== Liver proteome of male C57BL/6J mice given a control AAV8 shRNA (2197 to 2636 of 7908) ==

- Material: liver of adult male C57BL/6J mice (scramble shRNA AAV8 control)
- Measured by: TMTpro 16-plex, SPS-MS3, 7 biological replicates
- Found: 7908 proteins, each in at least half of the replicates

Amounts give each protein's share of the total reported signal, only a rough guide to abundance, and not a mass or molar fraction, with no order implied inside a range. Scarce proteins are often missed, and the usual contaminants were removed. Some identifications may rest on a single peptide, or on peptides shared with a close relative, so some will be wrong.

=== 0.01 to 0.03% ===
- Abca8b (ABC-type organic anion transporter ABCA8B) [Q8K440]
- Abhd16a (Phosphatidylserine lipase ABHD16A) [Q9Z1Q2]
- Ablim3 (Actin-binding LIM protein 3) [Q69ZX8]
- Acbd3 (Golgi resident protein GCP60) [Q8BMP6]
- Actr10 (Actin-related protein 10) [Q9QZB7]
- Adck5 (Uncharacterized aarF domain-containing protein kinase 5) [Q80V03]
- Add1 (Alpha-adducin) [Q9QYC0]
- Adss2 (Adenylosuccinate synthetase isozyme 2) [P46664]
- Ahcyl1 (S-adenosylhomocysteine hydrolase-like protein 1) [Q80SW1]
- Aip (AH receptor-interacting protein) [O08915]
- Akr1b8 (Aldose reductase-related protein 2) [P45377]
- Alg5 (Dolichyl-phosphate beta-glucosyltransferase) [Q9DB25]
- Anxa11 (Annexin A11) [P97384]
- Ap3m1 (AP-3 complex subunit mu-1) [Q9JKC8]
- Apex1 (DNA repair nuclease/redox regulator APEX1) [P28352]
- Araf (Serine/threonine-protein kinase A-Raf) [P04627]
- Arf6 (ADP-ribosylation factor 6) [P62331]
- Arfgap3 (ADP-ribosylation factor GTPase-activating protein 3) [Q9D8S3]
- Arfip1 (Arfaptin-1) [G5E8V9]
- Arpc5 (Actin-related protein 2/3 complex subunit 5) [Q9CPW4]
- Arpc5l (Actin-related protein 2/3 complex subunit 5-like protein) [Q9D898]
- Aspg (60 kDa lysophospholipase) [A0JNU3]
- Asrgl1 (Isoaspartyl peptidase/L-asparaginase) [Q8C0M9]
- Atg5 (Autophagy protein 5) [Q99J83]
- Atp5mc3 (ATP synthase F(0) complex subunit C3, mitochondrial) [P56384]
- Atp5mj (ATP synthase F(0) complex subunit j, mitochondrial) [P56379]
- Atp6v1e1 (V-type proton ATPase subunit E 1) [P50518]
- Atrx (Transcriptional regulator ATRX) [Q61687]
- Atxn10 (Ataxin-10) [P28658]
- Bgn (Biglycan) [P28653]
- Brap (BRCA1-associated protein) [Q99MP8]
- Brox (BRO1 domain-containing protein BROX) [Q8K2Q7]
- Btd (Biotinidase) [Q8CIF4]
- Btf3 (Transcription factor BTF3) [Q64152]
- C1s1 (Complement C1s-1 subcomponent) [Q8CG14]
- Capns1 (Calpain small subunit 1) [O88456]
- Ccdc25 (Coiled-coil domain-containing protein 25) [Q78PG9]
- Cd163 (Scavenger receptor cysteine-rich type 1 protein M130) [Q2VLH6]
- Cdv3 (Protein CDV3) [Q4VAA2]
- Cenpv (Centromere protein V) [Q9CXS4]
- Cers2 (Ceramide synthase 2) [Q924Z4]
- Cert1 (Ceramide transfer protein) [Q9EQG9]
- Ces2g (Carboxylic ester hydrolase) [E9PV38]
- Chmp3 (Charged multivesicular body protein 3) [Q9CQ10]
- Cisd2 (CDGSH iron-sulfur domain-containing protein 2) [Q9CQB5]
- Ckap4 (Cytoskeleton-associated protein 4) [Q8BMK4]
- Clec4f (C-type lectin domain family 4 member F) [A0A0R4IZZ5]
- Clec4g (C-type lectin domain family 4 member G) [Q8BNX1]
- Clic4 (Chloride intracellular channel protein 4) [Q9QYB1]
- Clpb (Mitochondrial disaggregase) [Q60649]
- Cmpk2 (UMP-CMP kinase 2, mitochondrial) [Q3U5Q7]
- Cnbp (CCHC-type zinc finger nucleic acid binding protein) [P53996]
- Cnot10 (CCR4-NOT transcription complex subunit 10) [Q8BH15]
- Cobl (Protein cordon-bleu) [Q5NBX1]
- Cog3 (Conserved oligomeric Golgi complex subunit 3) [Q8CI04]
- Cog7 (Conserved oligomeric Golgi complex subunit 7) [Q3UM29]
- Cotl1 (Coactosin-like protein) [Q9CQI6]
- Cox6c (Cytochrome c oxidase subunit 6C) [Q9CPQ1]
- Cox7a2 (Cytochrome c oxidase subunit 7A2, mitochondrial) [P48771]
- Cpsf3 (Cleavage and polyadenylation specificity factor subunit 3) [Q9QXK7]
- Cpsf6 (Cleavage and polyadenylation specificity factor subunit 6) [Q6NVF9]
- Cr1l (Complement component receptor 1-like protein) [Q64735]
- Csf1r (Macrophage colony-stimulating factor 1 receptor) [P09581]
- Csnk1a1 (Casein kinase I isoform alpha) [Q8BK63]
- Csnk2a1 (Casein kinase II subunit alpha) [Q60737]
- Cstf2 (Cleavage stimulation factor subunit 2) [Q8BIQ5]
- Ctr9 (RNA polymerase-associated protein CTR9 homolog) [Q62018]
- Ctsz (Cathepsin Z) [Q9WUU7]
- Cutc (Copper homeostasis protein cutC homolog) [Q9D8X1]
- Cyp2c39 (Cytochrome P450 2C39) [P56656]
- Cyp2c68 (Cytochrome P450, family 2, subfamily c, polypeptide 68) [K7N6C2]
- Czib (CXXC motif containing zinc binding protein) [Q8BHG2]
- Dapk1 (Death-associated protein kinase 1) [Q80YE7]
- Dcaf8 (DDB1- and CUL4-associated factor 8) [Q8N7N5]
- Dctn4 (Dynactin subunit 4) [Q8CBY8]
- Dcun1d1 (DCN1-like protein 1) [Q9QZ73]
- Dennd5b (DENN domain-containing protein 5B) [A2RSQ0]
- Dhrs7 (Dehydrogenase/reductase SDR family member 7) [Q9CXR1]
- Dhx30 (ATP-dependent RNA helicase DHX30) [Q99PU8]
- Dip2b (Disco-interacting protein 2 homolog B) [Q3UH60]
- Dmd (Dystrophin) [P11531]
- Dmxl2 (DmX-like protein 2) [B0V2P5]
- Dnajb1 (DnaJ homolog subfamily B member 1) [Q9QYJ3]
- Dnajb12 (DnaJ homolog subfamily B member 12) [Q9QYI4]
- Dnajc1 (DnaJ homolog subfamily C member 1) [Q61712]
- Dop1b (Protein DOP1B) [Q3UHQ6]
- Dpp7 (Dipeptidyl peptidase 2) [Q9ET22]
- Dpp9 (Dipeptidyl peptidase 9) [Q8BVG4]
- Dsc2 (Desmocollin-2) [P55292]
- Dync1li2 (Cytoplasmic dynein 1 light intermediate chain 2) [Q6PDL0]
- Dynll2 (Dynein light chain 2, cytoplasmic) [Q9D0M5]
- Ehd2 (EH domain-containing protein 2) [Q8BH64]
- Eif1ax (Eukaryotic translation initiation factor 1A, X-chromosomal) [Q8BMJ3]
- Eif2b1 (Translation initiation factor eIF2B subunit alpha) [Q99LC8]
- Eif2b4 (Translation initiation factor eIF2B subunit delta) [Q61749]
- Eif2d (Eukaryotic translation initiation factor 2D) [Q61211]
- Eif6 (Eukaryotic translation initiation factor 6) [O55135]
- Eloa (Elongin-A) [Q8CB77]
- Elp2 (Elongator complex protein 2) [Q91WG4]
- Enpp1 (Ectonucleotide pyrophosphatase/phosphodiesterase family member 1) [P06802]
- Epm2aip1 (EPM2A-interacting protein 1) [Q8VEH5]
- Epn1 (Epsin-1) [Q80VP1]
- Erbin (Erbin) [Q80TH2]
- Ero1a (ERO1-like protein alpha) [Q8R180]
- Erp29 (Endoplasmic reticulum resident protein 29) [P57759]
- Errfi1 (ERBB receptor feedback inhibitor 1) [Q99JZ7]
- Esrp2 (Epithelial splicing regulatory protein 2) [Q8K0G8]
- Exoc3 (Exocyst complex component 3) [Q6KAR6]
- Exoc5 (Exocyst complex component 5) [Q3TPX4]
- Exoc7 (Exocyst complex component 7) [O35250]
- Exosc7 (Exosome complex exonuclease RRP42) [Q9D0M0]
- Fahd2a (Oxaloacetate tautomerase Fahd2a, mitochondrial) [Q3TC72]
- Fam3c (Protein FAM3C) [Q91VU0]
- Farp1 (FERM, ARHGEF and pleckstrin domain-containing protein 1) [F8VPU2]
- Fau (Ubiquitin-like FUBI-ribosomal protein eS30 fusion protein) [P62862]
- Fcgr2 (Low affinity immunoglobulin gamma Fc region receptor II) [P08101]
- Fcho2 (F-BAR domain only protein 2) [Q3UQN2]
- Fis1 (Mitochondrial fission 1 protein) [Q9CQ92]
- Flot1 (Flotillin-1) [O08917]
- Flot2 (Flotillin-2) [Q60634]
- Fth1 (Ferritin heavy chain) [P09528]
- Fxr1 (RNA-binding protein FXR1) [Q61584]
- Gak (Cyclin-G-associated kinase) [Q99KY4]
- Galm (Galactose mutarotase) [Q8K157]
- Gbp7 (Guanylate-binding protein 7) [Q91Z40]
- Gemin5 (Gem-associated protein 5) [Q8BX17]
- Gigyf2 (GRB10-interacting GYF protein 2) [Q6Y7W8]
- Gimap4 (GTPase IMAP family member 4) [Q99JY3]
- Glb1 (Beta-galactosidase) [P23780]
- Gm4788 (Predicted gene 4788) [E9Q8B5]
- Gna11 (Guanine nucleotide-binding protein subunit alpha-11) [P21278]
- Gnb2 (Guanine nucleotide-binding protein G(I)/G(S)/G(T) subunit beta-2) [P62880]
- Gnb4 (Guanine nucleotide-binding protein subunit beta-4) [P29387]
- Gnl3 (Guanine nucleotide-binding protein-like 3) [Q8CI11]
- Golga2 (Golgin subfamily A member 2) [Q921M4]
- Gorasp2 (Golgi reassembly-stacking protein 2) [Q99JX3]
- Gtf2f2 (General transcription factor IIF subunit 2) [Q8R0A0]
- Gtf3c1 (General transcription factor 3C polypeptide 1) [Q8K284]
- Gtpbp4 (GTP-binding protein 4) [Q99ME9]
- H2-Q10 (H-2 class I histocompatibility antigen, Q10 alpha chain) [P01898]
- H2az2 (Histone H2A.V) [Q3THW5]
- Habp2 (Factor VII-activating protease) [Q8K0D2]
- Hacd3 (Very-long-chain (3R)-3-hydroxyacyl-CoA dehydratase 3) [Q8K2C9]
- Hdac2 (Histone deacetylase 2) [P70288]
- Hdhd2 (Haloacid dehalogenase-like hydrolase domain-containing protein 2) [Q3UGR5]
- Hebp1 (Heme-binding protein 1) [Q9R257]
- Hmox1 (Heme oxygenase 1) [P14901]
- Hnf4a (Hepatocyte nuclear factor 4-alpha) [P49698]
- Hnrnpf (Heterogeneous nuclear ribonucleoprotein F) [Q9Z2X1]
- Hnrnpll (Heterogeneous nuclear ribonucleoprotein L-like) [Q921F4]
- Hook1 (Protein Hook homolog 1) [Q8BIL5]
- Idi1 (Isopentenyl-diphosphate Delta-isomerase 1) [P58044]
- Ifi35 (Interferon-induced 35 kDa protein homolog) [Q9D8C4]
- Ifih1 (Interferon-induced helicase C domain-containing protein 1) [Q8R5F7]
- Ighg1 (Ig gamma-1 chain C region secreted form) [A0A0A6YWR2]
- Ighg2c (Immunoglobulin heavy constant gamma 2C) [F6TQW2]
- Ilf2 (Interleukin enhancer-binding factor 2) [Q9CXY6]
- Itga5 (Integrin alpha-5) [P11688]
- Itga9 (Integrin alpha-9) [B8JK39]
- Klhdc4 (Kelch domain-containing protein 4) [Q921I2]
- Kng2 (Kininogen 2) [Q6S9I0]
- Lamp1 (Lysosome-associated membrane glycoprotein 1) [P11438]
- Lars2 (Probable leucine--tRNA ligase, mitochondrial) [Q8VDC0]
- Lclat1 (Lysocardiolipin acyltransferase 1) [Q3UN02]
- Ldlr (Low-density lipoprotein receptor) [P35951]
- Lig3 (DNA ligase 3) [P97386]
- Lpgat1 (Acyl-CoA:lysophosphatidylglycerol acyltransferase 1) [E9QL80]
- Lpin2 (Phosphatidate phosphatase LPIN2) [Q99PI5]
- Lrrc40 (Leucine-rich repeat-containing protein 40) [Q9CRC8]
- Lrrfip1 (Leucine-rich repeat flightless-interacting protein 1) [Q3UZ39]
- Lsm6 (U6 snRNA-associated Sm-like protein LSm6) [P62313]
- Lypla2 (Acyl-protein thioesterase 2) [Q9WTL7]
- Maged1 (Melanoma-associated antigen D1) [Q9QYH6]
- Map1s (Microtubule-associated protein 1S) [Q8C052]
- Map7 (Ensconsin) [O88735]
- Marcks (Myristoylated alanine-rich C-kinase substrate) [P26645]
- Mat2b (Methionine adenosyltransferase 2 subunit beta) [Q99LB6]
- Mbd2 (Methyl-CpG-binding domain protein 2) [Q9Z2E1]
- Mcee (Methylmalonyl-CoA epimerase, mitochondrial) [Q9D1I5]
- Micu1 (Calcium uptake protein 1, mitochondrial) [Q8VCX5]
- Miga2 (Mitoguardin 2) [Q8BK03]
- Mocos (Molybdenum cofactor sulfurase) [Q14CH1]
- Mospd2 (Motile sperm domain-containing protein 2) [Q9CWP6]
- Mpc1 (Mitochondrial pyruvate carrier) [D3Z5S0]
- Mpdu1 (Mannose-P-dolichol utilization defect 1 protein) [Q9R0Q9]
- Mpdz (Multiple PDZ domain protein) [Q8VBX6]
- Mpv17 (Mitochondrial inner membrane protein Mpv17) [P19258]
- Mrpl3 (Large ribosomal subunit protein uL3m) [Q99N95]
- Mrpl44 (Large ribosomal subunit protein mL44) [Q9CY73]
- Mrpl45 (Large ribosomal subunit protein mL45) [Q9D0Q7]
- Mrpl47 (Large ribosomal subunit protein uL29m) [Q8K2Y7]
- Mrpl50 (Large ribosomal subunit protein mL50) [Q8VDT9]
- Mrps25 (Small ribosomal subunit protein mS25) [Q9D125]
- Mrps30 (Large ribosomal subunit protein mL65) [Q9D0G0]
- Mtch1 (Mitochondrial carrier homolog 1) [Q791T5]
- Mtm1 (Myotubularin) [Q9Z2C5]
- Mtx1 (Metaxin-1) [F7C846]
- Myef2 (Myelin expression factor 2) [Q8C854]
- Naa10 (N-alpha-acetyltransferase 10) [Q9QY36]
- Ncbp3 (Nuclear cap-binding protein subunit 3) [Q8BZR9]
- Ndst1 (Bifunctional heparan sulfate N-deacetylase/N-sulfotransferase 1) [Q3UHN9]
- Ndufa8 (NADH dehydrogenase [ubiquinone] 1 alpha subcomplex subunit 8) [Q9DCJ5]
- Ndufs5 (NADH dehydrogenase [ubiquinone] iron-sulfur protein 5) [Q99LY9]
- Nedd4l (E3 ubiquitin-protein ligase NEDD4-like) [Q8CFI0]
- Nfkb1 (Nuclear factor NF-kappa-B p105 subunit) [P25799]
- Nfs1 (Cysteine desulfurase) [Q9Z1J3]
- Nhsl3 (NHS-like protein 3) [A2A7S8]
- Nif3l1 (NIF3-like protein 1) [Q9EQ80]
- Nlrx1 (NLR family member X1) [Q3TL44]
- Nmnat3 (Nicotinamide/nicotinic acid mononucleotide adenylyltransferase 3) [Q99JR6]
- Nop2 (Probable 28S rRNA (cytosine-C(5))-methyltransferase) [E9QN31]
- Nt5c2 (Cytosolic purine 5'-nucleotidase) [Q3V1L4]
- Nup62 (Nuclear pore glycoprotein p62) [Q63850]
- Nxf1 (Nuclear RNA export factor 1) [Q99JX7]
- Otulin (Ubiquitin thioesterase otulin) [Q3UCV8]
- P03987 (Ig gamma-3 chain C region)
- Pcyt1a (Choline-phosphate cytidylyltransferase A) [P49586]
- Pdap1 (28 kDa heat- and acid-stable phosphoprotein) [Q3UHX2]
- Phldb2 (Pleckstrin homology-like domain family B member 2) [D3Z069]
- Phpt1 (14 kDa phosphohistidine phosphatase) [Q9DAK9]
- Pid1 (PTB-containing, cubilin and LRP1-interacting protein) [Q3UBG2]
- Pik3r1 (Phosphatidylinositol 3-kinase regulatory subunit alpha) [P26450]
- Pik3r4 (Phosphoinositide 3-kinase regulatory subunit 4) [Q8VD65]
- Pip4k2b (Phosphatidylinositol 5-phosphate 4-kinase type-2 beta) [Q80XI4]
- Plcb3 (1-phosphatidylinositol 4,5-bisphosphate phosphodiesterase beta-3) [P51432]
- Plekha6 (Pleckstrin homology domain-containing family A member 6) [E9PX43]
- Plxnb1 (Plexin-B1) [Q8CJH3]
- Pml (Protein PML) [Q60953]
- Pnpo (Pyridoxine-5'-phosphate oxidase) [Q91XF0]
- Ppfibp2 (Liprin-beta-2) [O35711]
- Ppif (Peptidyl-prolyl cis-trans isomerase F, mitochondrial) [Q99KR7]
- Ppil2 (RING-type E3 ubiquitin-protein ligase PPIL2) [Q9D787]
- Ppp2r2d (Serine/threonine-protein phosphatase 2A 55 kDa regulatory subunit B delta isoform) [Q925E7]
- Ppt1 (Palmitoyl-protein thioesterase 1) [O88531]
- Prpf31 (U4/U6 small nuclear ribonucleoprotein Prp31) [Q8CCF0]
- Psap (Prosaposin) [Q61207]
- Psmb10 (Proteasome subunit beta type-10) [O35955]
- Psme3 (Proteasome activator complex subunit 3) [P61290]
- Ptbp3 (Polypyrimidine tract-binding protein 3) [Q8BHD7]
- Ptpn1 (Tyrosine-protein phosphatase non-receptor type 1) [P35821]
- Pum1 (Pumilio homolog 1) [Q80U78]
- Pura (Transcriptional activator protein Pur-alpha) [P42669]
- Purb (Transcriptional regulator protein Pur-beta) [O35295]
- Pxn (Paxillin) [Q8VI36]
- Q91Z58 (Uncharacterized protein C6orf132 homolog)
- Qsox1 (Sulfhydryl oxidase 1) [Q8BND5]
- Rab10 (Ras-related protein Rab-10) [P61027]
- Rab4a (Ras-related protein Rab-4A) [P56371]
- Rabgap1 (Rab GTPase-activating protein 1) [A2AWA9]
- Ralb (Ras-related protein Ral-B) [Q9JIW9]
- Rap1a (Ras-related protein Rap-1A) [P62835]
- Rapgef4 (Rap guanine nucleotide exchange factor 4) [Q9EQZ6]
- Rbm22 (Pre-mRNA-splicing factor RBM22) [Q8BHS3]
- Rbm26 (RNA-binding protein 26) [Q6NZN0]
- Rbm28 (RNA-binding protein 28) [Q8CGC6]
- Rdh11 (Retinol dehydrogenase 11) [Q9QYF1]
- Rdh13 (Retinol dehydrogenase 13) [Q8CEE7]
- Rdh9 (Cis-retinol/androgen dehydrogenase type 3) [Q8K5C8]
- Rnf14 (E3 ubiquitin-protein ligase RNF14) [Q9JI90]
- Rpl21 (Large ribosomal subunit protein eL21) [O09167]
- Rpl35 (Large ribosomal subunit protein uL29) [Q6ZWV7]
- Rps6ka3 (Ribosomal protein S6 kinase alpha-3) [P18654]
- Rrp12 (RRP12-like protein) [Q6P5B0]
- Rtf1 (RNA polymerase-associated protein RTF1 homolog) [A2AQ19]
- Rtn4 (Reticulon-4) [Q99P72]
- Rufy3 (Protein RUFY3) [Q9D394]
- Sae1 (SUMO-activating enzyme subunit 1) [Q9R1T2]
- Sarnp (SAP domain-containing ribonucleoprotein) [Q9D1J3]
- Sbf1 (Myotubularin-related protein 5) [Q6ZPE2]
- Scyl1 (N-terminal kinase-like protein) [Q9EQC5]
- Sdhc (Succinate dehydrogenase cytochrome b560 subunit, mitochondrial) [Q9CZB0]
- Sec11a (Signal peptidase complex catalytic subunit SEC11A) [Q9R0P6]
- Sel1l (Protein sel-1 homolog 1) [Q9Z2G6]
- Sephs1 (Selenide, water dikinase 1) [Q8BH69]
- Serpina3n (Serine protease inhibitor A3N) [G3X8T9]
- Serpinb9 (Leukocyte elastase inhibitor) [O08797]
- Serpind1 (Heparin cofactor 2) [P49182]
- Serpinf1 (Pigment epithelium-derived factor) [P97298]
- Serpinf2 (Alpha-2-antiplasmin) [Q61247]
- Sfn (14-3-3 protein sigma) [O70456]
- Sgta (Small glutamine-rich tetratricopeptide repeat-containing protein alpha) [Q8BJU0]
- Slc22a28 (Predicted gene, EG434674) [B2RT89]
- Slc25a21 (Mitochondrial 2-oxodicarboxylate carrier) [Q8BZ09]
- Slc37a4 (Solute carrier family 37 (glucose-6-phosphate transporter), member 4) [A0A1L1SUI3]
- Slc67a1 (Solute carrier family 22 member 18) [Q78KK3]
- Slc7a2 (Cationic amino acid transporter 2) [P18581]
- Smpd2 (Sphingomyelin phosphodiesterase 2) [O70572]
- Snap29 (Synaptosomal-associated protein 29) [Q9ERB0]
- Snca (Alpha-synuclein) [O55042]
- Snrpn (Small nuclear ribonucleoprotein-associated protein N) [P63163]
- Snx3 (Sorting nexin-3) [O70492]
- Snx7 (Sorting nexin-7) [F8WI30]
- Soat2 (Sterol O-acyltransferase 2) [O88908]
- Sri (Sorcin) [Q6P069]
- Stk3 (Serine/threonine-protein kinase 3) [Q9JI10]
- Strn (Striatin) [O55106]
- Stx2 (Syntaxin-2) [Q00262]
- Sun2 (SUN domain-containing protein 2) [Q8BJS4]
- Swap70 (Switch-associated protein 70) [Q6A028]
- Synj1 (Synaptojanin-1) [Q8CHC4]
- Synrg (Synergin gamma) [Q5SV85]
- Syvn1 (E3 ubiquitin-protein ligase synoviolin) [Q9DBY1]
- Tap2 (Antigen peptide transporter 2) [P36371]
- Tapbp (Tapasin) [Q9R233]
- Tapbpl (Tapasin-related protein) [Q8VD31]
- Tbc1d15 (TBC1 domain family member 15) [Q9CXF4]
- Tbc1d8b (TBC1 domain family member 8B) [A3KGB4]
- Tbca (Tubulin-specific chaperone A) [P48428]
- Tefm (Transcription elongation factor, mitochondrial) [Q5SSK3]
- Tfip11 (Tuftelin-interacting protein 11) [Q9ERA6]
- Tfr2 (Transferrin receptor protein 2) [Q9JKX3]
- Them4 (Acyl-coenzyme A thioesterase THEM4) [Q3UUI3]
- Thumpd1 (THUMP domain-containing protein 1) [Q99J36]
- Thumpd3 (tRNA (guanine(6)-N(2))-methyltransferase THUMP3) [P97770]
- Timm21 (Mitochondrial import inner membrane translocase subunit Tim21) [Q8CCM6]
- Tmx1 (Thioredoxin-related transmembrane protein 1) [Q8VBT0]
- Tmx3 (Protein disulfide-isomerase TMX3) [Q8BXZ1]
- Tpd52l2 (Tumor protein D54) [Q9CYZ2]
- Tpm4 (Tropomyosin alpha-4 chain) [Q6IRU2]
- Trappc2l (Trafficking protein particle complex subunit 2-like protein) [Q9JME7]
- Trim56 (E3 ubiquitin-protein ligase TRIM56) [Q80VI1]
- Trrap (Transformation/transcription domain-associated protein) [A0A1D5RLL4]
- Tsn (Translin) [Q62348]
- Tsnax (Translin-associated protein X) [Q9QZE7]
- Ttc7a (Tetratricopeptide repeat protein 7A) [Q8BGB2]
- Tubb2a (Tubulin beta-2A chain) [Q7TMM9]
- Txlng (Gamma-taxilin) [Q8BHN1]
- U2af1 (Splicing factor U2AF 35 kDa subunit) [Q9D883]
- U2af2 (Splicing factor U2AF 65 kDa subunit) [P26369]
- Uap1l1 (UDP-N-acetylhexosamine pyrophosphorylase-like protein 1) [Q3TW96]
- Ube3c (Ubiquitin-protein ligase E3C) [Q80U95]
- Ube4b (Ubiquitin conjugation factor E4 B) [Q9ES00]
- Ubl4a (Ubiquitin-like protein 4A) [P21126]
- Ubr5 (E3 ubiquitin-protein ligase UBR5) [A0A2I3BQS6]
- Uchl3 (Ubiquitin carboxyl-terminal hydrolase isozyme L3) [Q9JKB1]
- Uck1 (Uridine-cytidine kinase 1) [P52623]
- Ufd1 (Ubiquitin recognition factor in ER-associated degradation protein 1) [P70362]
- Ufm1 (Ubiquitin-fold modifier 1) [P61961]
- Upf2 (Regulator of nonsense transcripts 2) [A2AT37]
- Urah (5-hydroxyisourate hydrolase) [Q9CRB3]
- Vac14 (Protein VAC14 homolog) [Q80WQ2]
- Vat1 (Synaptic vesicle membrane protein VAT-1 homolog) [Q62465]
- Vps18 (Vacuolar protein sorting-associated protein 18 homolog) [Q8R307]
- Washc4 (WASH complex subunit 4) [Q3UMB9]
- Wdr26 (WD repeat-containing protein 26) [Q8C6G8]
- Wdr81 (WD repeat-containing protein 81) [Q5ND34]
- Xab2 (Pre-mRNA-splicing factor SYF1) [Q9DCD2]
- Ythdf3 (YTH domain-containing family protein 3) [Q8BYK6]
- Yy1 (Transcriptional repressor protein YY1) [Q00899]
- Zc3h14 (Zinc finger CCCH domain-containing protein 14) [Q8BJ05]
- Znf326 (DBIRD complex subunit ZNF326) [O88291]
- Znf598 (E3 ubiquitin-protein ligase ZNF598) [Q80YR4]
- Zw10 (Centromere/kinetochore protein zw10 homolog) [O54692]

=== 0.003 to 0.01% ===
- Abcg5 (ATP-binding cassette sub-family G member 5) [Q99PE8]
- Adnp (Activity-dependent neuroprotector homeobox protein) [Q9Z103]
- Afg1l (AFG1-like ATPase) [Q3V384]
- Afmid (Kynurenine formamidase) [Q8K4H1]
- Ago3 (Protein argonaute-3) [Q8CJF9]
- Ankle2 (Ankyrin repeat and LEM domain-containing protein 2) [Q6P1H6]
- Ap2s1 (AP-2 complex subunit sigma) [P62743]
- Bag6 (Large proline-rich protein BAG6) [Q9Z1R2]
- Bcl2l13 (Bcl-2-like protein 13) [P59017]
- Col1a1 (Collagen alpha-1(I) chain) [P11087]
- Cox15 (Heme A synthase COX15) [Q8BJ03]
- Cpn2 (Carboxypeptidase N subunit 2) [Q9DBB9]
- Crnkl1 (Crooked neck-like protein 1) [P63154]
- Cryzl2 (Quinone oxidoreductase-like protein 2) [Q3UNZ8]
- Csrp3 (Cysteine and glycine-rich protein 3) [P50462]
- Dhrs3 (Short-chain dehydrogenase/reductase 3) [O88876]
- Eif2b2 (Translation initiation factor eIF2B subunit beta) [Q99LD9]
- Fabp2 (Fatty acid-binding protein, intestinal) [P55050]
- Fam83h (Protein FAM83H) [Q148V8]
- Fgd4 (FYVE, RhoGEF and PH domain-containing protein 4) [Q91ZT5]
- Fhl1 (Four and a half LIM domains protein 1) [P97447]
- Fip1l1 (Pre-mRNA 3'-end-processing factor FIP1) [Q9D824]
- Galnt2 (Polypeptide N-acetylgalactosaminyltransferase 2) [Q6PB93]
- Gatm (Glycine amidinotransferase, mitochondrial) [Q9D964]
- Grb2 (Growth factor receptor-bound protein 2) [Q60631]
- Hdhd5 (Haloacid dehalogenase-like hydrolase domain-containing 5) [Q91WM2]
- Herc1 (HECT and RLD domain-containing E3 ubiquitin protein ligase family member 1) [E9PZP8]
- Hsd17b7 (3-keto-steroid reductase/17-beta-hydroxysteroid dehydrogenase 7) [O88736]
- Itch (E3 ubiquitin-protein ligase Itchy) [Q8C863]
- Itpa (Inosine triphosphate pyrophosphatase) [Q9D892]
- Larp4 (La-related protein 4) [Q8BWW4]
- Lgals8 (Galectin-8) [Q9JL15]
- Lyplal1 (Lysophospholipase-like protein 1) [E9QLB2]
- Map3k5 (Mitogen-activated protein kinase kinase kinase 5) [O35099]
- Mrpl19 (Large ribosomal subunit protein bL19m) [Q9D338]
- Mrps35 (Small ribosomal subunit protein mS35) [Q8BJZ4]
- Mthfd1l (Monofunctional C1-tetrahydrofolate synthase, mitochondrial) [Q3V3R1]
- Nek7 (Serine/threonine-protein kinase Nek7) [Q9ES74]
- Nmnat1 (Nicotinamide/nicotinic acid mononucleotide adenylyltransferase 1) [Q9EPA7]
- Nsd3 (Histone-lysine N-methyltransferase NSD3) [Q6P2L6]
- Nub1 (NEDD8 ultimate buster 1) [P54729]
- Osbpl11 (Oxysterol-binding protein) [G5E8A0]
- Osbpl9 (Oxysterol-binding protein-related protein 9) [A2A8Z1]
- Ostc (Oligosaccharyltransferase complex subunit OSTC) [Q78XF5]
- Paip1 (Polyadenylate-binding protein-interacting protein 1) [Q8VE62]
- Pakap (PALM2-AKAP2 fusion protein) [O54931]
- Papola (Poly(A) polymerase alpha) [Q61183]
- Pcbd2 (Pterin-4-alpha-carbinolamine dehydratase 2) [A0A0R4J1R7]
- Plrg1 (Pleiotropic regulator 1) [Q922V4]
- Pnpla7 (Patatin-like phospholipase domain-containing protein 7) [A2AJ88]
- Prkaa1 (5'-AMP-activated protein kinase catalytic subunit alpha-1) [Q5EG47]
- Prkra (Interferon-inducible double-stranded RNA-dependent protein kinase activator A) [Q9WTX2]
- Prxl2a (Peroxiredoxin-like 2A) [Q9CYH2]
- Psmb6 (Proteasome subunit beta type-6) [Q60692]
- Psmg2 (Proteasome assembly chaperone 2) [Q9EST4]
- Ptprf (Receptor-type tyrosine-protein phosphatase F) [A2A8L5]
- QNG1 (Queuosine 5'-phosphate N-glycosylase/hydrolase) [G3X8U3]
- Ranbp1 (Ran-specific GTPase-activating protein) [P34022]
- Rbm15 (RNA-binding protein 15) [Q0VBL3]
- Rilp (Rab-interacting lysosomal protein) [Q5ND29]
- Rps27l (Small ribosomal subunit protein eS27-like) [Q6ZWY3]
- Rusf1 (cDNA sequence BC017158) [A0A0R4J0B5]
- Sdhd (Succinate dehydrogenase [ubiquinone] cytochrome b small subunit, mitochondrial) [Q9CXV1]
- Sf1 (Splicing factor 1) [D3YZC9]
- Sin3a (Paired amphipathic helix protein Sin3a) [Q60520]
- Slc25a17 (Peroxisomal membrane protein PMP34) [O70579]
- Slc25a23 (Mitochondrial adenyl nucleotide antiporter SLC25A23) [Q6GQS1]
- Slc31a1 (High affinity copper uptake protein 1) [Q8K211]
- Slc3a2 (Amino acid transporter heavy chain SLC3A2) [P10852]
- Smarcc1 (SWI/SNF complex subunit SMARCC1) [P97496]
- Stag2 (Cohesin subunit SA-2) [O35638]
- Tex2 (Testis-expressed protein 2) [Q6ZPJ0]
- Tfg (TFG protein) [Q9Z1A1]
- Tm9sf2 (Transmembrane 9 superfamily member 2) [P58021]
- Tmx2 (Thioredoxin-related transmembrane protein 2) [Q9D710]
- Tnrc6b (Trinucleotide repeat-containing gene 6B protein) [Q8BKI2]
- Tuba4a (Tubulin alpha-4A chain) [P68368]
- Txn2 (Thioredoxin, mitochondrial) [P97493]
- Uba3 (NEDD8-activating enzyme E1 catalytic subunit) [Q8C878]
- Ubxn1 (UBX domain-containing protein 1) [Q922Y1]
- Ubxn4 (UBX domain-containing protein 4) [A0A0R4J078]
- Vkorc1l1 (Vitamin K epoxide reductase complex subunit 1-like protein 1) [Q6TEK5]
- Vps16 (Vacuolar protein sorting-associated protein 16 homolog) [Q920Q4]
- Vps50 (Syndetin) [Q8CI71]
- Vps53 (Vacuolar protein sorting-associated protein 53 homolog) [Q8CCB4]
- Wdr48 (WD repeat-containing protein 48) [Q8BH57]
- Ywhaq (14-3-3 protein theta) [P68254]